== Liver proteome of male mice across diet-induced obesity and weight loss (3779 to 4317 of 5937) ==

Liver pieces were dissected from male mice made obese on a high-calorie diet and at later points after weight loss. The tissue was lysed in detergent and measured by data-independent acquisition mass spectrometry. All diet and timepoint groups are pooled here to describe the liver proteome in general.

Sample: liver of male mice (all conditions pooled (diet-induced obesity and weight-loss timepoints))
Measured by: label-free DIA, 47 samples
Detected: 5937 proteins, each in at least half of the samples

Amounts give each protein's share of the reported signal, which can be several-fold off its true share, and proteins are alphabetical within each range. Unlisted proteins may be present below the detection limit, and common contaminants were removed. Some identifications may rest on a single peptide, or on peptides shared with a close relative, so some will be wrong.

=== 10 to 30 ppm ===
ATP-binding cassette sub-family G member 8 (Abcg8); Protein ABHD15 (Abhd15); Arf-GAP with coiled-coil, ANK repeat and PH domain-containing protein 2 (Acap2); A-kinase anchor protein 8 (Akap8); ALS2 C-terminal-like protein (Als2cl); N-acetylglucosamine-6-phosphate deacetylase (Amdhd2); Pancreatic alpha-amylase 2a5 (Amy2a5); DCC-interacting protein 13-alpha (Appl1); Aquaporin-11 (Aqp11); Armadillo repeat-containing protein 10 (Armc10).
Beta-arrestin-2 (Arrb2); Splicing regulator ARVCF (Arvcf); Arf-GAP with SH3 domain, ANK repeat and PH domain-containing protein 2 (Asap2); Autophagy-related protein 2 homolog B (Atg2b); BAG family molecular chaperone regulator 1 (Bag1); B-cell receptor-associated protein 29 (Bcap29); Bestrophin-1 (Best1); Dual E2 ubiquitin-conjugating enzyme/E3 ubiquitin-protein ligase BIRC6 (Birc6); UPF0696 protein C11orf68 homolog (Bles03); BRCA1-associated protein (Brap).
Ribosome biogenesis protein BRX1 homolog (Brix1); BSD domain-containing protein 1 (Bsdc1); Butyrophilin subfamily 1 member A1 (Btn1a1); Glycoprotein-N-acetylgalactosamine 3-beta-galactosyltransferase 1 (C1galt1); Voltage-dependent L-type calcium channel subunit alpha-1C (Cacna1c/Cacna1d); Macrosialin (Cd68); Cdc42 effector protein 4 (Cdc42ep4); Cysteine dioxygenase type 1 (Cdo1); Calcium homeostasis endoplasmic reticulum protein (Cherp); Cytosolic iron-sulfur assembly component 3 (Ciao3).
Cytoskeleton-associated protein 5 (Ckap5); Claudin-1 (Cldn1); 2',3'-cyclic-nucleotide 3'-phosphodiesterase (Cnp); Conserved oligomeric Golgi complex subunit 6 (Cog6); Collagen alpha-5(VI) chain (Col6a5); 2-methoxy-6-polyprenyl-1,4-benzoquinol methylase, mitochondrial (Coq5); Cardiolipin synthase (CMP-forming) (Crls1); NADPH oxidase 2 (Cybb); DnaJ homolog subfamily B member 1 (Dnajb1); DnaJ homolog subfamily B member 2 (Dnajb2).
DnaJ homolog subfamily C member 10 (Dnajc10); Dolichol kinase (Dolk); Interferon-induced, double-stranded RNA-activated protein kinase (Eif2ak2); Engulfment and cell motility protein 1 (Elmo1); Engulfment and cell motility protein 3 (Elmo3); Very long chain fatty acid elongase 1 (Elovl1); Elongator complex protein 3 (Elp3); Emerin (Emd); Ribosomal RNA small subunit methyltransferase NEP1 (Emg1); Bis(5'-adenosyl)-triphosphatase enpp4 (Enpp4).
Band 4.1-like protein 1 (Epb41l1); Receptor tyrosine-protein kinase erbB-3 (Erbb3); Endoplasmic reticulum lectin 1 (Erlec1); ERBB receptor feedback inhibitor 1 (Errfi1); Endothelial cell-selective adhesion molecule (Esam); Ezrin (Ezr); Coagulation factor X (F10); Protein FAM107B (Fam107b); Protein FAM98B (Fam98b); F-box only protein 7 (Fbxo7).
FHF complex subunit HOOK interacting protein 2A (Fhip2a); Fascin (Fscn1); Alpha-ketoglutarate-dependent dioxygenase FTO (Fto); Glycerophosphodiester phosphodiesterase 1 (Gde1); GDP-D-glucose phosphorylase 1 (Gdpgp1); GTP-binding protein 4 (Gtpbp4); Histidine--tRNA ligase, mitochondrial (Hars2); HEAT repeat-containing protein 5A (Heatr5a); Insulin-like growth factor 2 mRNA-binding protein 2 (Igf2bp2); Type II inositol 1,4,5-trisphosphate 5-phosphatase (Inpp5b).
Phosphatidylinositol 3,4,5-trisphosphate 5-phosphatase 2 (Inppl1); Integrator complex subunit 9 (Ints9); Integrin alpha-6 (Itga6); Protein ITPRID2 (Itprid2); Intersectin-1 (Itsn1); Tyrosine-protein kinase JAK1 (Jak1); Delayed-rectifier potassium channel regulatory subunit KCNS2 (Kcns2); Low density lipoprotein receptor adapter protein 1 (Ldlrap1); Lipoyl synthase, mitochondrial (Lias); LLGL scribble cell polarity complex component 2 (Llgl2).
Leucine-rich repeat-containing protein 40 (Lrrc40); Putative RNA-binding protein Luc7-like 1 (Luc7l); DNA replication licensing factor MCM5 (Mcm5); Microfibrillar-associated protein 1A (Mfap1a/Mfap1b); E3 ubiquitin-protein ligase MIB1 (Mib1); MIF4G domain-containing protein (Mif4gd); Myosin phosphatase Rho-interacting protein (Mprip); Large ribosomal subunit protein bL32m (Mrpl32); Large ribosomal subunit protein mL41 (Mrpl41); Small ribosomal subunit protein uS3m (Mrps24).
Methionine-R-sulfoxide reductase B2, mitochondrial (Msrb2); Nuclear cap-binding protein subunit 2 (Ncbp2); Nuclear receptor coactivator 5 (Ncoa5); Nectin-2 (Nectin2); Nucleolar protein 16 (Nop16); 28S rRNA (cytosine-C(5))-methyltransferase (Nop2); NEDD8 ultimate buster 1 (Nub1); Nucleoporin NUP35 (Nup35); Nuclear pore complex protein Nup98-Nup96 (Nup98); ADP-ribose glycohydrolase OARD1 (Oard1).
ORM1-like protein 1 (Ormdl1); Ig kappa chain V-III region 50S10.1 (P03977); RNA polymerase II-associated factor 1 homolog (Paf1); PALM2-AKAP2 fusion protein (Pakap); Protein mono-ADP-ribosyltransferase PARP8 (Parp8); Proliferating cell nuclear antigen (Pcna); Protein disulfide-isomerase-like protein of the testis (Pdilt); GPI-anchor transamidase component PIGT (Pigt); Phosphatidylinositol 5-phosphate 4-kinase type-2 beta (Pip4k2b); Phosphatidylinositol 5-phosphate 4-kinase type-2 gamma (Pip4k2c).
1-phosphatidylinositol 4,5-bisphosphate phosphodiesterase beta-3 (Plcb3); GDP-fucose protein O-fucosyltransferase 1 (Pofut1); Protein O-glucosyltransferase 3 (Poglut3); DNA-directed RNA polymerases I and III subunit RPAC1 (Polr1c); Serine/threonine-protein phosphatase 2A 56 kDa regulatory subunit gamma isoform (Ppp2r5c); Calcineurin subunit B type 1 (Ppp3r1); 5'-AMP-activated protein kinase catalytic subunit alpha-1 (Prkaa1); Protein kinase C alpha type (Prkca); Vitamin K-dependent protein Z (Proz); U4/U6 small nuclear ribonucleoprotein Prp4 (Prpf4).
Prostacyclin synthase (Ptgis); Tyrosine-protein phosphatase non-receptor type 3 (Ptpn3); Apoptosis-associated speck-like protein containing a CARD (Pycard); Rab3 GTPase-activating protein non-catalytic subunit (Rab3gap2); Ras-related protein Rab-43 (Rab43); Ras-related protein Rab-4B (Rab4b); mRNA export factor (Rae1); Ran-binding protein 10 (Ranbp10); Pre-mRNA-splicing factor RBM22 (Rbm22); N-acylglucosamine 2-epimerase (Renbp).
Receptor-interacting serine/threonine-protein kinase 1 (Ripk1); Required for meiotic nuclear division protein 1 homolog (Rmnd1); E3 ubiquitin ligase Rnf121 (Rnf121); Replication protein A 32 kDa subunit (Rpa2); RUN and FYVE domain-containing protein 1 (Rufy1); Retinoic acid receptor RXR-alpha (Rxra); Scaffold attachment factor B2 (Safb2); Store-operated calcium entry-associated regulatory factor (Saraf); SR-related and CTD-associated factor 8 (Scaf8); Secretory carrier-associated membrane protein 5 (Scamp5).
Syndecan-4 (Sdc4); Selenoprotein K (Selenok); Alpha-1-antitrypsin 1-1 (Serpina1a); Leukocyte elastase inhibitor A (Serpinb1a); SHC-transforming protein 1 (Shc1); Nucleotide exchange factor SIL1 (Sil1); Neutral amino acid transporter A (Slc1a4); Solute carrier family 22 member 7 (Slc22a7); Zinc transporter ZIP4 (Slc39a4); STE20-like serine/threonine-protein kinase (Slk).
Small integral membrane protein 12 (Smim12); Protein-lysine N-trimethyltransferase SMYD5 (Smyd5); Sorting nexin-8 (Snx8); SRSF protein kinase 1 (Srpk1); Stathmin (Stmn1); Syntaxin-8 (Stx8); Inactive C-alpha-formylglycine-generating enzyme 2 (Sumf2); Transcriptional adapter 2-alpha (Tada2a); Tudor domain-containing protein 7 (Tdrd7); BOS complex subunit TMEM147 (Tmem147).
Transmembrane protein 186 (Tmem186); Transmembrane protein 220 (Tmem220); Transmembrane protein 245 (Tmem245); Proton-transporting V-type ATPase complex assembly regulator TMEM9 (Tmem9); TATA element modulatory factor (Tmf1); Tensin-2 (Tns2); DNA topoisomerase 2-beta (Top2b); Tumor protein D53 (Tpd52l1); Tumor protein p63-regulated gene 1-like protein (Tprg1l); Trafficking protein particle complex subunit 2 (Trappc2).
Pre-rRNA-processing protein TSR1 homolog (Tsr1); Tetratricopeptide repeat protein 1 (Ttc1); Protein tweety homolog 2 (Ttyh2); Twinfilin-2 (Twf2); tRNA wybutosine-synthesizing protein 5 (Tyw5); Ubiquitin-associated protein 1 (Ubap1); Ubiquitin-protein ligase E3C (Ube3c); Ubiquinol-cytochrome c reductase complex assembly factor 5 (Uqcc5); Ubiquitin carboxyl-terminal hydrolase 8 (Usp8); U3 small nucleolar RNA-associated protein 4 homolog (Utp4).
Valine--tRNA ligase, mitochondrial (Vars2); Vacuolar protein sorting-associated protein 37C (Vps37c); von Willebrand factor (Vwf); WASH complex subunit 5 (Washc5); WW domain-binding protein 11 (Wbp11); WD repeat-containing protein 5 (Wdr5); WD repeat-containing protein 91 (Wdr91); WD repeat domain phosphoinositide-interacting protein 2 (Wipi2); Palmitoyltransferase ZDHHC5 (Zdhhc5); Zinc finger protein-like 1 (Zfpl1).
Cytoplasmic 60S subunit biogenesis factor ZNF622 (Znf622); Zinc finger ZZ-type and EF-hand domain-containing protein 1 (Zzef1).

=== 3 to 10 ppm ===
Arf-GAP with dual PH domain-containing protein 2 (Adap2); Adiponectin receptor protein 2 (Adipor2); ADP-ribosylhydrolase ARH1 (Adprh); Manganese-dependent ADP-ribose/CDP-alcohol diphosphatase (Adprm); Arf-GAP domain and FG repeat-containing protein 1 (Agfg1); Alkyldihydroxyacetonephosphate synthase, peroxisomal (Agps); Retinal dehydrogenase 2 (Aldh1a2); Alpha-ketoglutarate-dependent dioxygenase alkB homolog 3 (Alkbh3); Ankyrin repeat domain-containing protein 17 (Ankrd17); Anoctamin-10 (Ano10); Rho GTPase-activating protein 12 (Arhgap12); Rho guanine nucleotide exchange factor 10-like protein (Arhgef10l); ADP-ribosylation factor-like protein 2 (Arl2); ADP-ribosylation factor-like protein 5A (Arl5a); Damage-control phosphatase ARMT1 (Armt1); Neutral ceramidase (Asah2); Asparagine synthetase [glutamine-hydrolyzing] (Asns); Cysteine protease ATG4B (Atg4b); Sarcoplasmic/endoplasmic reticulum calcium ATPase 3 (Atp2a3); Basal cell adhesion molecule (Bcam); Branched-chain alpha-ketoacid dehydrogenase kinase (Bckdk); Bcl-2-like protein 1 (Bcl2l1); Biogenesis of lysosome-related organelles complex 1 subunit 4 (Bloc1s4); Protein BUD31 homolog (Bud31); eIF5-mimic protein 1 (Bzw2); C1GALT1-specific chaperone 1 (C1galt1c1); Complement C1q subcomponent subunit B (C1qb); Complement C1q subcomponent subunit C (C1qc); Complement C1s-1 subcomponent (C1s1).
C4b-binding protein (C4bpa); Complement component C8 beta chain (C8b); CDK2-associated and cullin domain-containing protein 1 (Cacul1); Cathelicidin antimicrobial peptide (Camp); Coiled-coil domain-containing protein 6 (Ccdc6); CMRF35-like molecule 9 (Cd300lg); CD44 antigen (Cd44); Pre-mRNA-processing factor 17 (Cdc40); Cyclin-dependent kinase 11B (Cdk11b); Cyclin-dependent kinase 4 inhibitor C (Cdkn2c); Complement factor D (Cfd); Inhibitor of nuclear factor kappa-B kinase subunit alpha (Chuk); Cytoskeleton-associated protein 4 (Ckap4); C-type lectin domain family 2 member D (Clec2d); COX assembly mitochondrial protein homolog (Cmc1); Cap-specific mRNA (nucleoside-2'-O-)-methyltransferase 1 (Cmtr1); CCR4-NOT transcription complex subunit 2 (Cnot2); Conserved oligomeric Golgi complex subunit 1 (Cog1); Conserved oligomeric Golgi complex subunit 7 (Cog7); COMM domain-containing protein 7 (Commd7); COMM domain-containing protein 9 (Commd9); Coenzyme Q-binding protein COQ10 homolog B, mitochondrial (Coq10b); Atypical kinase COQ8B, mitochondrial (Coq8b); Carboxypeptidase N catalytic chain (Cpn1); Cleavage and polyadenylation specificity factor subunit 3 (Cpsf3); Cleavage stimulation factor subunit 3 (Cstf3); Di-N-acetylchitobiase (Ctbs); RNA polymerase-associated protein CTR9 homolog (Ctr9); CWF19-like protein 1 (Cwf19l1).
Cytochrome b-245 chaperone 1 (Cybc1); Disabled homolog 2 (Dab2); Diacylglycerol lipase-beta (Daglb); Dynactin subunit 4 (Dctn4); Probable ATP-dependent RNA helicase DDX47 (Ddx47); DENN domain-containing protein 5B (Dennd5b); Density-regulated protein (Denr); ATP-dependent RNA helicase DHX29 (Dhx29); Putative pre-mRNA-splicing factor ATP-dependent RNA helicase DHX32 (Dhx32); Type I iodothyronine deiodinase (Dio1); DIS3-like exonuclease 2 (Dis3l2); DnaJ homolog subfamily C member 2 (Dnajc2); DnaJ homolog subfamily C member 21 (Dnajc21); DnaJ homolog subfamily C member 22 (Dnajc22); Dedicator of cytokinesis protein 8 (Dock8); Protein DOP1B (Dop1b); Dystonin (Dst); Thymidylate kinase (Dtymk); Endonuclease/exonuclease/phosphatase family domain-containing protein 1 (Eepd1); Protein EFR3 homolog A (Efr3a); Eukaryotic translation initiation factor 2D (Eif2d); Eukaryotic translation initiation factor 4 gamma 3 (Eif4g3); Cytosolic endo-beta-N-acetylglucosaminidase (Engase); Enolase-phosphatase E1 (Enoph1); Laforin (Epm2a); Ethanolamine kinase 1 (Etnk1); Exocyst complex component 1 (Exoc1); Exocyst complex component 3 (Exoc3); Exosome complex component RRP40 (Exosc3).
Exosome complex component RRP41 (Exosc4); Fatty acid-binding protein, brain (Fabp7); FYVE, RhoGEF and PH domain-containing protein 1 (Fgd1); Bis(5'-adenosyl)-triphosphatase (Fhit); Fragile X messenger ribonucleoprotein 1 (Fmr1); FAD-dependent oxidoreductase domain-containing protein 1 (Foxred1); Galactocerebrosidase (Galc); Polypeptide N-acetylgalactosaminyltransferase 1 (Galnt1); Transcriptional repressor p66 alpha (Gatad2a); GTPase IMAP family member GIMD1 (Gimd1); Glutaminase kidney isoform, mitochondrial (Gls); Guanine nucleotide-binding protein G(I)/G(S)/G(T) subunit beta-1 (Gnb1); Golgin subfamily A member 5 (Golga5); Vesicle transport protein GOT1A (Golt1a); GRAM domain-containing protein 2B (Gramd2b); Beta-adrenergic receptor kinase 1 (Grk2); Glycogen synthase kinase-3 alpha (Gsk3a); Transcription initiation factor IIB (Gtf2b); General transcription factor IIF subunit 1 (Gtf2f1); Translation factor Guf1, mitochondrial (Guf1); Interferon-induced very large GTPase 1 (Gvin1); Glucoside xylosyltransferase 1 (Gxylt1); Protein deacetylase HDAC6 (Hdac6); Homocysteine-responsive endoplasmic reticulum-resident ubiquitin-like domain member 1 protein (Herpud1); Hereditary hemochromatosis protein homolog (Hfe); Hyaluronidase-1 (Hyal1); Antiviral innate immune response effector IFIT1 (Ifit1); Insulin-like growth factor-binding protein 7 (Igfbp7); Inhibitor of nuclear factor kappa-B kinase subunit beta (Ikbkb).
Immunity-related GTPase family Q protein (Irgq); E3 ubiquitin-protein ligase Itchy (Itch); T-cell immunomodulatory protein (Itfg1); Integrin alpha-V (Itgav); Jupiter microtubule associated homolog 1 (Jpt1); Histone acetyltransferase KAT8 (Kat8); BTB/POZ domain-containing protein KCTD21 (Kctd21/Kctd1); Plasma kallikrein (Klkb1); Importin subunit alpha-3 (Kpna4); Kinectin (Ktn1); EKC/KEOPS complex subunit Lage3 (Lage3); Laminin subunit alpha-2 (Lama2); Laminin subunit alpha-5 (Lama5); Neutrophil gelatinase-associated lipocalin (Lcn2); Leukocyte cell-derived chemotaxin-2 (Lect2); LIM domain-containing protein 1 (Limd1); LIM and senescent cell antigen-like-containing domain protein 2 (Lims2); Hormone-sensitive lipase (Lipe); Phosphatidate phosphatase LPIN1 (Lpin1); Latent-transforming growth factor beta-binding protein 1 (Ltbp1); E3 ubiquitin-protein ligase listerin (Ltn1); Leucine zipper protein 1 (Luzp1); PDZ domain-containing protein MAGIX (Magix); MAP kinase-activated protein kinase 2 (Mapkapk2); Serine/threonine-protein kinase MARK2 (Mark2); MAP/microtubule affinity-regulating kinase 3 (Mark3); DNA replication licensing factor MCM7 (Mcm7); Mitochondrial calcium uniporter regulator 1 (Mcur1); NAD-dependent malic enzyme, mitochondrial (Me2).
Mediator of RNA polymerase II transcription subunit 14 (Med14); Neprilysin (Mme); Myeloperoxidase (Mpo); Large ribosomal subunit protein mL42 (Mrpl42); Small ribosomal subunit protein uS12m (Mrps12); Myocardin-related transcription factor B (Mrtfb); Membrane-spanning 4-domains subfamily A member 4D (Ms4a4d); Translation initiation factor IF-3, mitochondrial (Mtif3); Methionine synthase (Mtr); Microtubule-associated tumor suppressor 1 homolog (Mtus1); Multivesicular body subunit 12A (Mvb12a); Myoferlin (Myof); N-alpha-acetyltransferase 16, NatA auxiliary subunit (Naa16); N-alpha-acetyltransferase 30 (Naa30); N-alpha-acetyltransferase 40 (Naa40); N-acetylated-alpha-linked acidic dipeptidase 2 (Naalad2); SOSS complex subunit B1 (Nabp2); RNA cytidine acetyltransferase (Nat10); Arylamine N-acetyltransferase 3 (Nat3); Nuclear cap-binding protein subunit 3 (Ncbp3); Adaptin ear-binding coat-associated protein 2 (Necap2); Negative elongation factor B (Nelfb); Nuclear factor NF-kappa-B p100 subunit (Nfkb2); NHS-like protein 3 (Nhsl3); Protein Niban 1 (Niban1); Protein Niban 2 (Niban2); 60S ribosomal export protein NMD3 (Nmd3); Nicotinamide/nicotinic acid mononucleotide adenylyltransferase 3 (Nmnat3); Nicotinamide N-methyltransferase (Nnmt).
Nucleoplasmin-3 (Npm3); Glucocorticoid receptor (Nr3c1); Nucleobindin-2 (Nucb2); Nuclear pore complex protein Nup214 (Nup214); Nuclear pore complex protein Nup85 (Nup85); Mimecan (Ogn); Oxysterol-binding protein-related protein 3 (Osbpl3); OTU domain-containing protein 4 (Otud4); Esterase OVCA2 (Ovca2); Oxidoreductase NAD-binding domain-containing protein 1 (Oxnad1); Oxidation resistance protein 1 (Oxr1); Ig kappa chain V-IV region S107B (P01680); Ig heavy chain V region MOPC 47A (P01786); Ig kappa chain V-VI region NQ2-17.4.1 (P04940); Ig kappa chain V-VI region NQ2-6.1 (P04945); 4'-phosphopantetheine phosphatase (Pank4); Bifunctional 3'-phosphoadenosine 5'-phosphosulfate synthase 1 (Papss1); Protein mono-ADP-ribosyltransferase PARP4 (Parp4); Protein PAT1 homolog 1 (Patl1); Protein PBDC1 (Pbdc1); mRNA (2'-O-methyladenosine-N(6)-)-methyltransferase (Pcif1); cGMP-dependent 3',5'-cyclic phosphodiesterase (Pde2a); Sister chromatid cohesion protein PDS5 homolog B (Pds5b); PDZ domain-containing protein 11 (Pdzd11); Proline-, glutamic acid- and leucine-rich protein 1 (Pelp1); Pescadillo homolog (Pes1); Protein PET100 homolog, mitochondrial (Pet100); Peroxisome biogenesis factor 10 (Pex10); Peroxisomal membrane protein PEX13 (Pex13).
Profilin-2 (Pfn2); Geranylgeranyl transferase type-1 subunit beta (Pggt1b); Pleckstrin homology-like domain family A member 1 (Phlda1); Phosphatidylinositol 4-phosphate 3-kinase C2 domain-containing subunit alpha (Pik3c2a); Phosphatidylinositol 3-kinase catalytic subunit type 3 (Pik3c3); Phosphatidylinositol 3-kinase regulatory subunit alpha (Pik3r1); PITH domain-containing protein 1 (Pithd1); Pleckstrin homology domain-containing family A member 7 (Plekha7); Perilipin-5 (Plin5); Protein PML (Pml); DNA polymerase subunit gamma-1 (Polg); Periplakin (Ppl); Protein phosphatase Mn(2+)-dependent 1K (Ppm1k); Protein phosphatase 1 regulatory subunit 21 (Ppp1r21); Protein phosphatase 1 regulatory subunit 3B (Ppp1r3b); Nuclear inhibitor of protein phosphatase 1 (Ppp1r8); Serine/threonine-protein phosphatase 2A 55 kDa regulatory subunit B delta isoform (Ppp2r2d); Serine/threonine-protein phosphatase 4 regulatory subunit 1 (Ppp4r1); Serine/threonine-protein phosphatase 4 regulatory subunit 3A (Ppp4r3a); Peptidylprolyl isomerase domain and WD repeat-containing protein 1 (Ppwd1); Inactive serine protease 35 (Prss35); 26S proteasome non-ATPase regulatory subunit 10 (Psmd10); PSME3-interacting protein (Psme3ip1); Focal adhesion kinase 1 (Ptk2); Pumilio homolog 1 (Pum1); Pumilio homolog 2 (Pum2); tRNA pseudouridine synthase Pus10 (Pus10); PX domain-containing protein kinase-like protein (Pxk); Uncharacterized protein FLJ45252 homolog (Q6PIU9).
UPF0688 protein C1orf174 homolog (Q80WR5); Bombesin receptor-activated protein C6orf89 homolog (Q99KU6); Uncharacterized protein C11orf98 homolog (Q9D937); Mitochondrial protein C2orf69 homolog (Q9D9H8); Glutamyl-tRNA(Gln) amidotransferase subunit A, mitochondrial (Qrsl1); Guanine nucleotide exchange factor MSS4 (Rabif); Rab-like protein 6 (Rabl6); Ras-related protein Rap-2a (Rap2a); RNA binding protein fox-1 homolog 2 (Rbfox2/Rbfox1); RNA-binding protein 26 (Rbm26); Reticulocalbin-1 (Rcn1); RalBP1-associated Eps domain-containing protein 2 (Reps2); Rho-related GTP-binding protein RhoD (Rhod); Rhophilin-2 (Rhpn2); Chaperone Ric-8A (Ric8a); E3 ubiquitin-protein ligase RMND5A (Rmnd5a); Ribonuclease H2 subunit A (Rnaseh2a); RING finger protein 141 (Rnf141); E3 ubiquitin-protein ligase RNF181 (Rnf181); E3 ubiquitin-protein ligase BRE1A (Rnf20); E3 ubiquitin-protein ligase RNF25 (Rnf25); Protein XRP2 (Rp2); Ribose-5-phosphate isomerase (Rpia); Ribonuclease P protein subunit p30 (Rpp30); Ribosomal protein S6 kinase alpha-3 (Rps6ka3); Regulatory-associated protein of mTOR (Rptor); Ribosome biogenesis regulatory protein homolog (Rrs1); RUS family member 1 (Rusf1); RWD domain-containing protein 4 (Rwdd4).
Protein S100-A4 (S100a4); U4/U6.U5 tri-snRNP-associated protein 1 (Sart1); Myotubularin-related protein 5 (Sbf1); Protein SCO2 homolog, mitochondrial (Sco2); N-terminal kinase-like protein (Scyl1); Protein SDA1 homolog (Sdad1); Syntenin-1 (Sdcbp); Succinate dehydrogenase assembly factor 1, mitochondrial (Sdhaf1); Vesicle-trafficking protein SEC22a (Sec22a); Selenoprotein H (Selenoh); Alpha-1-antitrypsin 1-5 (Serpina1e); Endophilin-A2 (Sh3gl1); Endophilin-B2 (Sh3glb2); Shiftless antiviral inhibitor of ribosomal frameshifting protein homolog (Shfl); NAD-dependent protein lipoamidase sirtuin-4, mitochondrial (Sirt4); Solute carrier family 12 member 4 (Slc12a4); Sodium-dependent phosphate transport protein 3 (Slc17a2); Kidney mitochondrial carrier protein 1 (Slc25a30); CMP-sialic acid transporter (Slc35a1); Sodium- and chloride-dependent taurine transporter (Slc6a6); Small integral membrane protein 1 (Smim1); Survival of motor neuron-related-splicing factor 30 (Smndc1); Spastin (Spast); Serine palmitoyltransferase 1 (Sptlc1); Splicing regulatory glutamine/lysine-rich protein 1 (Srek1); SRSF protein kinase 2 (Srpk2); Signal transducing adapter molecule 2 (Stam2); STAM-binding protein (Stambp); Signal-transducing adaptor protein 2 (Stap2).
StAR-related lipid transfer protein 7, mitochondrial (Stard7); Signal transducer and activator of transcription 5A (Stat5a); Stimulated by retinoic acid gene 6 protein-like (Stra6l); E3 ubiquitin-protein ligase CHIP (Stub1); Syntaxin-16 (Stx16); SUN domain-containing protein 2 (Sun2); Symplekin (Sympk); SUZ RNA-binding domain-containing (Szrd1); TBC1 domain family member 12 (Tbc1d12); TBC1 domain family member 24 (Tbc1d24); TBC1 domain family member 9B (Tbc1d9b); Tubulin-specific chaperone E (Tbce); Testis development-related protein (Tdrp); Transcription elongation factor, mitochondrial (Tefm); AP-4 complex accessory subunit Tepsin (Tepsin); Trans-Golgi network integral membrane protein 1 (Tgoln1); THO complex subunit 1 (Thoc1); Toll-like receptor 8 (Tlr8); Transmembrane and coiled-coil domains protein 1 (Tmcc1); Transmembrane protein 176A (Tmem176a); Transmembrane protein 201 (Tmem201); Transmembrane protein 238 (Tmem238); Transmembrane protein 41B (Tmem41b); Transmembrane protease serine 6 (Tmprss6); Tenascin (Tnc); Transportin-2 (Tnpo2); Tripartite motif-containing protein 14 (Trim14); E3 ubiquitin-protein ligase TRIM65 (Trim65); E3 ubiquitin-protein ligase TRIP12 (Trip12).
Mitochondrial tRNA-specific 2-thiouridylase 1 (Trmu); Tetratricopeptide repeat protein 39B (Ttc39b); Terminal uridylyltransferase 4 (Tut4); Thioredoxin domain-containing protein 9 (Txndc9); Ubiquitin-conjugating enzyme E2 G1 (Ube2g1); E3 ubiquitin-protein ligase UBR2 (Ubr2); E3 ubiquitin-protein ligase UBR5 (Ubr5); Uridine-cytidine kinase 1 (Uck1); Ubiquitin carboxyl-terminal hydrolase 19 (Usp19); Ubiquitin carboxyl-terminal hydrolase 33 (Usp33); Prefoldin subunit 3 (Vbp1); Vacuolar protein sorting-associated protein 11 homolog (Vps11); Intermembrane lipid transfer protein VPS13A (Vps13a); Wings apart-like protein homolog (Wapl); WASH complex subunit 3 (Washc3); WD repeat-containing protein 11 (Wdr11); WD repeat-containing protein 13 (Wdr13); pre-mRNA 3' end processing protein WDR33 (Wdr33); WD repeat domain phosphoinositide-interacting protein 3 (Wdr45b); WD and tetratricopeptide repeats protein 1 (Wdtc1); WAS/WASL-interacting protein family member 1 (Wipf1); ATPase WRNIP1 (Wrnip1); YTH domain-containing family protein 1 (Ythdf1); Zinc finger CCCH domain-containing protein 18 (Zc3h18); AN1-type zinc finger protein 2B (Zfand2b); Zinc finger FYVE domain-containing protein 1 (Zfyve1); Zinc fingers and homeoboxes protein 3 (Zhx3); E3 ubiquitin-protein ligase ZNF598 (Znf598).